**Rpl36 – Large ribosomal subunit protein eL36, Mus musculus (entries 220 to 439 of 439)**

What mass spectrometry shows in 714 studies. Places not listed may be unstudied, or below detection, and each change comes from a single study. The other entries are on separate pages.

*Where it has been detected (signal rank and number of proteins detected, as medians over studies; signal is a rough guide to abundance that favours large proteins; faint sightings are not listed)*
- spinal cord neural stem cells: no. 1400 of 5400 (1 study)
- B cells: no. 1500 of 6000 (3 studies, 1200 to 3500)
- cone photoreceptors: no. 660 of 1100 (1 study)
- cortical astrocytes: no. 1600 of 6500 (1 study)
- Th2 cells: no. 1700 of 7200 (2 studies, 330 to 3000)
- alveolar type 2 cells: no. 1200 of 3700 (1 study)
- heart: no. 1200 of 3800 (26 studies, middle half 900 to 1400)
- KPK cells: no. 1200 of 3700 (1 study)
- round spermatids: no. 1700 of 7000 (1 study)
- sublingual gland: no. 1300 of 3900 (1 study)
- aorta: no. 1100 of 2900 (2 studies, 930 to 1400)
- pancreatic cancer organoids: no. 1500 of 5100 (1 study)
- pericytes: no. 1500 of 5000 (1 study)
- hepatocellular carcinoma tumor: no. 700 of 1100 (1 study)
- bone marrow neutrophils: no. 1300 of 3700 (2 studies, 470 to 2200)
- cortex: no. 1300 of 3400 (2 studies, 1200 to 1300)
- colon crypt stem cells: no. 880 of 1600 (1 study)
- cardiac endothelial cells: no. 1000 of 2100 (1 study)
- cortico-hippocampal neurons: no. 1400 of 4000 (1 study)
- brainstem: no. 1600 of 5000 (2 studies, 760 to 2400)
- cerebral cortex: no. 1700 of 5400 (12 studies, middle half 1300 to 2400)
- osteoclasts: no. 1300 of 3400 (1 study)
- spinal cord stem cell cultures: no. 1600 of 4900 (1 study)
- triceps brachii muscle: no. 1000 of 2000 (1 study)
- brain: no. 1700 of 5500 (36 studies, middle half 1100 to 2300)
- suprachiasmatic nucleus: no. 900 of 1500 (1 study)
- hippocampal slice culture: no. 990 of 1800 (1 study)
- pelvis: no. 1800 of 6100 (1 study)
- striatum: no. 1700 of 5400 (8 studies, middle half 910 to 2600)
- quadriceps muscle: no. 1300 of 3100 (3 studies, 1200 to 2100)
- cortical cultures (Mus musculus with Human alphaherpesvirus 1): no. 1600 of 4100 (1 study)
- femur: no. 2000 of 6200 (1 study)
- tendon: no. 1400 of 3000 (2 studies)
- forearm bone: no. 2000 of 6400 (1 study)
- muscle satellite cells: no. 1300 of 2700 (1 study)
- prefrontal cortex: no. 1900 of 5600 (4 studies, 1400 to 2300)
- motor cortex: no. 1200 of 2100 (1 study)
- bone marrow-derived dendritic cells (Mus musculus with Murine coronavirus): no. 1300 of 2600 (1 study)
- sperm: no. 1800 of 4600 (2 studies, 1600 to 2000)
- cortical cultures: no. 1400 of 2700 (2 studies, 450 to 2300)
- spinal cord: no. 1600 of 3400 (4 studies, 830 to 2100)
- synovial fluid: no. 1200 of 2000 (1 study)
- back skin dermis: no. 1200 of 1900 (1 study)
- lung neutrophils: no. 1800 of 4000 (2 studies, 1600 to 1900)
- ear dermis: no. 1200 of 2000 (1 study)
- sciatic nerve: no. 2300 of 6700 (4 studies, 1000 to 2700)
- B16-F10 cells: no. 2500 of 7400 (1 study)
- skin fibroblasts: no. 2100 of 5400 (1 study)
- visceral adipose tissue: no. 2300 of 6300 (2 studies, 2100 to 2500)
- dentate gyrus granule cell layer: no. 1800 of 3700 (1 study)
- subcutaneous adipose tissue: no. 2400 of 6200 (2 studies, 2200 to 2500)
- cortical neurons (Mus musculus with West Nile virus): no. 2200 of 4800 (1 study)
- full-grown oocytes: no. 1800 of 3400 (1 study)
- hippocampal CA pyramidal cell layer: no. 1900 of 3800 (1 study)
- cerebrospinal fluid: no. 1600 of 2500 (2 studies, 1400 to 1800)
- liver sinusoidal endothelial cells: no. 2600 of 6500 (1 study)
- forebrain: no. 2900 of 7600 (1 study)
- E0771 cells: no. 2600 of 6000 (1 study)
- colon epithelial cells: no. 2500 of 5800 (4 studies, 1200 to 4000)
- blood plasma: no. 1600 of 2400 (1 study)
- thalamus: no. 3300 of 8800 (1 study)
- embryo head: no. 3200 of 7400 (1 study)
- cultured hippocampal neurons: no. 2500 of 4400 (1 study)
- diaphragm: no. 3000 of 6100 (1 study)
- nucleus accumbens: no. 2900 of 5400 (1 study)
- lung fibroblasts: no. 4400 of 7100 (1 study)
- colon epithelium (Mus musculus with Citrobacter rodentium): no. 4300 of 6300 (1 study)

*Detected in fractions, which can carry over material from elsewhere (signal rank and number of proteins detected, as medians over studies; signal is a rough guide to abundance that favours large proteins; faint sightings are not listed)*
- Engelbreth-Holm-Swarm sarcoma, extracellular matrix: no. 54 of 1600 (1 study)
- cortical neuron soma, soma: no. 100 of 5800 (1 study)
- neocortex, polysomes: no. 61 of 2000 (1 study)
- embryonic stem cells, chromatin: no. 110 of 4200 (3 studies, 75 to 530)
- RAW264.7 cells, exosomes: no. 49 of 790 (1 study)
- neocortex, 80S ribosomes: no. 84 of 2200 (1 study)
- embryonic stem cells, ribosome-associated proteins: no. 48 of 730 (1 study)
- C2C12 cells, cytoplasm: no. 150 of 6900 (1 study)
- stem cells, chromatin: no. 120 of 4300 (1 study)
- embryonic tissues, ribosomes: no. 48 of 570 (1 study)
- embryonic stem cells, ribosome pellet: no. 57 of 730 (1 study)
- frontal cortex, synaptosomes: no. 120 of 3000 (1 study)
- testis, 80S ribosomes: no. 90 of 1400 (1 study)
- mesothelial cells, cytosol: no. 170 of 4200 (1 study)
- small intestinal epithelial cells, cytosol: no. 180 of 4900 (1 study)
- bone marrow, cytoplasm: no. 220 of 7300 (1 study)
- cancer-associated fibroblasts, culture medium: no. 170 of 3400 (1 study)
- forebrain, ribosome-enriched fraction: no. 59 of 400 (1 study)
- mesothelial cells, membranes: no. 240 of 6000 (1 study)
- hepatic stellate cells, cytosol: no. 190 of 3100 (1 study)
- B16-F10 cells, protein aggregates: no. 120 of 1400 (1 study)
- leptotene/zygotene spermatocytes, chromatin: no. 140 of 1700 (1 study)
- embryonic stem cells, acid-extracted histones: no. 120 of 1200 (1 study)
- GT1-7 cells, mitochondria: no. 210 of 3400 (1 study)
- brain, extracellular vesicles: no. 200 of 2300 (2 studies, 180 to 210)
- small intestinal epithelial cells, membranes: no. 330 of 6400 (1 study)
- Neuro-2a cells, soluble fraction: no. 150 of 1300 (1 study)
- E0771 LM2 cells, plasma membrane: no. 270 of 3300 (1 study)
- brain microvessels, microvascular fragments: no. 440 of 9100 (1 study)
- embryonic stem cells, nucleus: no. 350 of 5400 (2 studies, 110 to 590)
- GT1-7 cells, light organelle pellet: no. 290 of 3500 (1 study)
- brown adipocytes, mitochondria: no. 280 of 3200 (1 study)
- MC3T3-E1 cells, matrix vesicles: no. 200 of 1600 (1 study)
- pachytene/diplotene/diakinesis spermatocytes, chromatin: no. 230 of 2000 (1 study)
- Neuro-2a cells, insoluble fraction: no. 140 of 800 (1 study)
- cortical neurons, membranes: no. 240 of 2100 (1 study)
- RAW264.7 osteoclast-like cells, extracellular vesicles: no. 130 of 610 (1 study)
- pluripotent stem cells, chromatin: no. 410 of 5600 (1 study)
- heart, decellularized extracellular matrix: no. 290 of 2600 (1 study)
- C2C12 cells, nucleus: no. 450 of 5800 (1 study)
- adipocytes, extracellular vesicles: no. 260 of 1800 (1 study)
- bone marrow neutrophils, neutrophil extracellular traps: no. 460 of 4600 (1 study)
- brain endothelial cells, extracellular vesicles: no. 510 of 4900 (1 study)
- hepatic stellate cells, membranes: no. 460 of 3900 (1 study)
- inferior colliculus, synaptosome-enriched P2 fraction: no. 520 of 4700 (1 study)
- induced regulatory T cells, cell surface: no. 380 of 2400 (1 study)
- liver, cytoplasm: no. 650 of 6600 (1 study)
- liver, nuclear extract: no. 650 of 6500 (1 study)
- liver, membranes: no. 500 of 3500 (1 study)
- J774 macrophages, light membranes: no. 480 of 3100 (1 study)
- brain, pericentric heterochromatin: no. 460 of 2800 (1 study)
- liver, mitochondria: no. 440 of 2300 (4 studies, 110 to 600)
- bone marrow, membranes: no. 880 of 8500 (1 study)
- cerebral cortex, cytosol: no. 860 of 8200 (1 study)
- brain, nucleus: no. 550 of 3100 (1 study)
- embryonic stem cells, mitotic chromosomes: no. 560 of 3100 (1 study)
- liver, post-nuclear supernatant: no. 640 of 3800 (1 study)
- kidney, nuclear extract: no. 880 of 7200 (1 study)
- hippocampus, soluble fraction: no. 400 of 1500 (1 study)
- hippocampus, cytosol: no. 950 of 7800 (1 study)
- iKras PDAC cells, OOPS organic phase: no. 560 of 2600 (1 study)
- liver, nucleus: no. 580 of 2800 (1 study)
- primary hepatocytes, culture medium: no. 610 of 2900 (1 study)
- gonadal white adipocytes, culture medium: no. 940 of 6900 (1 study)
- MH-S cells, extracellular vesicles: no. 780 of 4300 (1 study)
- liver, pericentric heterochromatin: no. 560 of 2100 (1 study)
- embryonic fibroblasts, membranes: no. 740 of 3700 (1 study)
- heart, membranes: no. 640 of 2700 (1 study)
- prefrontal cortex, synaptic membranes: no. 690 of 3100 (1 study)
- hippocampus, synaptosomes: no. 960 of 5600 (2 studies, 560 to 1400)
- bone marrow neutrophils, neutrophil extracellular traps (Mus musculus with SFTS virus): no. 870 of 4200 (1 study)
- embryonic stem cells, cytosol: no. 800 of 3300 (1 study)
- T-cell blasts, T-cell immunological synaptosomes: no. 820 of 3300 (1 study)
- tail tendon, soluble fraction: no. 740 of 2500 (1 study)
- embryonic stem cells, nuclear extract: no. 920 of 3800 (1 study)
- skeletal muscle, soluble fraction: no. 850 of 3100 (1 study)
- pancreas, soluble fraction: no. 970 of 4000 (1 study)
- T-cell blasts, exosomes: no. 870 of 3100 (1 study)
- cerebral cortex, synaptosomes: no. 1400 of 8100 (1 study)
- lung, nuclear extract: no. 1500 of 7400 (1 study)
- epiblast stem cells, chromatin: no. 1100 of 4000 (1 study)
- heart left ventricle, soluble fraction: no. 1600 of 5500 (1 study)

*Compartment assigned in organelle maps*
- ribosome: kidney, liver

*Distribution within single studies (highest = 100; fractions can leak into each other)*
- left ventricle 100, right ventricle 71, right atrium 37, left atrium 34
- thymus 100, spleen 86, lung 18
- blastocyst 100, morula 53, 8-cell embryo 41, late 1-cell embryo 36, down to 4-cell embryo 22
- skeletal muscle 100, muscle-tendon junction 61, tendon 16
- liver 100, kidney 59, brain 42
- spleen 100, bone marrow 78, small intestine 55, stomach 48, down to subcutaneous white adipose tissue 16
- paw skin 100, dorsal root ganglion 57, dorsal spinal cord 27, sciatic nerve 10
- fractions of neural stem cells: cytosol 100, whole 58, nucleus 24
- fractions of 4T1 cells: 2800 g pellet 100, small extracellular vesicles 58, large extracellular vesicles 48, blebbisomes 8

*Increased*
- 8-cell embryo vs 4-cell embryo — mouse oocytes and preimplantation embryos — 1.9-fold (n=3)
- LPS + IL-4 stimulation vs naive — primary B cells from mouse lymph nodes, activated in culture — 2.2-fold (n=3)
- activated vs naive — primary B cells from mouse lymph nodes — 2.8-fold (n=3)
- LPS and IL-4 (24 h) vs naive — CD19+ B cells sorted from lymph nodes of adult C57BL/6 mice — 3.2-fold (n=3)
- anti-CD40 + IL-4 (40 h) vs naive — B cells purified from lymph nodes of adult C57BL/6 mice — 1.8-fold (n=3)
- anti-IgM (40 h) vs naive — B cells purified from lymph nodes of adult C57BL/6 mice — 2.5-fold (n=3)
- anti-IgM + anti-CD40 (40 h) vs naive — B cells purified from lymph nodes of adult C57BL/6 mice — 2.6-fold (n=3)
- anti-IgM + anti-CD40 + IL-4 (40 h) vs naive — B cells purified from lymph nodes of adult C57BL/6 mice — 2.4-fold (n=3)
- anti-IgM + IL-4 (40 h) vs naive — B cells purified from lymph nodes of adult C57BL/6 mice — 2.2-fold (n=3)
- leukemia with heterozygous mutant IL7R vs control pro/pre-B cells — sorted CD45-intermediate B220-intermediate IgM-negative pro- and pre-B cell precursors from bone marrow of mice — 1.6-fold (n=3)
- leukemia with homozygous mutant IL7R vs control pro/pre-B cells — sorted CD45-intermediate B220-intermediate IgM-negative pro- and pre-B cell precursors from bone marrow of mice — 1.5-fold (n=3)
- DSS colitis day 10 vs healthy — decellularized extracellular matrix of colon from mice — 2.1-fold (n=5)
- DSS colitis day 38 vs healthy — decellularized extracellular matrix of colon from mice — 3.1-fold (n=5)
- DSS colitis day 80 vs healthy — decellularized extracellular matrix of colon from mice — 4.5-fold (n=5)
- RAPIDASH eluate vs sucrose cushion pellet — ribosome-associated proteins enriched by RAPIDASH from mouse E14 embryonic stem cells vs ribosome-containing sucrose cushion pellet from mouse E14 embryonic stem cells — 1.3-fold (n=3)
- heterozygous Chchd10 mutant knock-in vs wild type — heart tissue of mice — 1.4-fold (n=4)
- LPS (6 h) vs untreated, in MARCKS knockout cells — immortalized mouse macrophages with CRISPR MARCKS knockout — 1.5-fold (n=3)
- SEKI melanoma xenograft cachexia vs tumour-free controls, females — liver of BALB/c nude mice — 1.4-fold (n=2)
- lanifibranor (30 mg/kg, 21 days) vs vehicle — liver of female Lal-/- (lysosomal acid lipase-deficient) mice — 1.6-fold (n=4)
- with gut microbiota vs germ-free, both fed borage oil diet — liver of mice — 1.9-fold (n=5)
- 24 h activation with anti-CD3/CD28 vs resting, young mice — naive CD4+ T cells purified from spleens of mice — 1.6-fold (n=3)
- Tmem232 knockout vs wild type — sperm from the cauda epididymis of 8-week-old male mice — 2.2-fold (n=3)
- cold (5 °C) vs thermoneutral (30 °C), 3 weeks — subcutaneous white adipose tissue of male C57BL/6J mice — 1.6-fold (n=5)

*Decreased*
- trametinib plus nintedanib (3 days) vs untreated — secreted proteins in concentrated culture supernatant of mouse 9091 pancreatic cancer cells — 1.5-fold (n=3)
- trametinib plus nintedanib (7 days) vs untreated — secreted proteins in concentrated culture supernatant of mouse 9091 pancreatic cancer cells — 1.5-fold (n=3)
- mTOR inhibitor (5 days) vs normal E4.5 — single pre-implantation mouse embryos — 1.6-fold (n=4)
- CPT1 inhibitor vs none, both under mTOR inhibitor for 5 days — single pre-implantation mouse embryos — 2.2-fold (n=4)
- 4 weeks vs 1 week of age — brain of C57BL/6J mice — 1.6-fold (n=9)
- 12 weeks high-fat diet vs chow diet, in wild type — brown adipose tissue of mice — 1.4-fold (n=4)
- ZNG1 mutant vs wild type, both with Beng50 — cultured mouse cells with mutant ZNG1 vs cultured mouse cells with wild-type ZNG1 — 2.5-fold (n=4)
- oxaliplatin (50 uM, 48 h) vs vehicle — cultured dorsal root ganglion explants of adult wild-type mice — 1.5-fold (n=4)
- oxaliplatin (25 uM, 48 h) vs vehicle — cultured dorsal root ganglion explants of adult wild-type mice — 1.8-fold (n=4)
- 50 nM rapamycin (40 h) vs DMSO in Elp3 knockout cells — mouse EPP2 pancreatic cancer cells with doxycycline-induced Cas9 — 2-fold (n=5)
- 48 h vs 0 h — mouse embryonic stem cell-derived gastruloids — 1.6-fold (n=3)
- day 4 neutrophils vs day 0 progenitors, control cells — neutrophils differentiated from mouse Hoxb8 cells for 4 days vs mouse Hoxb8 cell-derived progenitors, before differentiation — 3.3-fold (n=3)
- CDAHFD vs regular chow — liver of mice — 2-fold (n=6)
- NPLC0393 vs no NPLC0393, both with CCl4 — liver of male C57BL/6 mice — 1.5-fold (n=3)
- IMT vs vehicle, both on a chow diet — ultrapure mitochondria isolated from liver of adult male C57BL/6N mice on a chow diet — 1.5-fold (n=3)
- hepatocyte-specific Atg7 knockout vs control — cytoplasmic fraction of livers from 3-month-old C57BL/6 mice — 1.6-fold
- day 21 vs day 7 of osteogenic differentiation — matrix vesicles isolated from extracellular matrix of MC3T3-E1 mouse osteoblast cultures — 5.1-fold (n=3)
- Ndufs4 knockout vs non-targeting control — allograft tumors of mouse melanoma cells grown in C57BL/6 mice — 1.4-fold (n=4)
- 24 h 2D culture of primary hepatocytes vs whole liver — primary hepatocytes isolated from liver of adult male C57BL/6NTac mice and 2D-cultured vs liver of adult male C57BL/6NTac mice — 1.8-fold (n=8)
- p300/CBP double knockout (day 5) vs wild type — tibialis anterior skeletal muscle of adult mice — 1.3-fold (n=3)

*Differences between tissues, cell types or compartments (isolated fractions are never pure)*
- CD11b-high vs CD11b-low precursors, both from control mice — Mus musculus bone marrow monocytes — 1.8-fold lower (n=4)
- brain capillary fraction vs whole brain lysate — Mus musculus — 1.7-fold higher (n=4)
- dorsal spinal cord vs dorsal root ganglia — Mus musculus — 1.7-fold lower (n=6)
- heart vs skeletal muscle — Mus musculus — 2.1-fold higher (n=4)
- kidney vs brain — Mus musculus — 1.4-fold higher (n=2)
- kidney vs liver, ZT7 — Mus musculus nuclear extract — 2.9-fold lower (n=3)
- kidney vs liver, ZT10 — Mus musculus nuclear extract — 2.2-fold lower (n=3)
- left atrium vs left ventricle — heart tissue of mice — 2.6-fold lower (n=3)
- liver vs kidney — Mus musculus — 1.3-fold higher (n=4)
- liver vs brain — Mus musculus — 2.4-fold higher (n=2)
- lung vs liver — Mus musculus membranes — quantified only in Liver untreated (n=3)
- lung vs liver, ZT7 — Mus musculus nuclear extract — 6.5-fold lower (n=3)
- lung vs liver, ZT10 — Mus musculus nuclear extract — 3.7-fold lower (n=3)
- nucleus vs whole cell input — mouse neural stem cells — 2.4-fold lower (n=4)
- nucleus vs cytosol — mouse neural stem cells — 4.2-fold lower (n=4)
- TIS vs parental cell lysate — Mus musculus T-cell blasts — 2.9-fold lower (n=3)
- tendon vs central muscle — soleus muscle of mice, dissected into parts — 6.3-fold lower (n=4)
- tendon vs muscle-tendon junction — soleus muscle of mice, dissected into parts — 3.8-fold lower (n=4)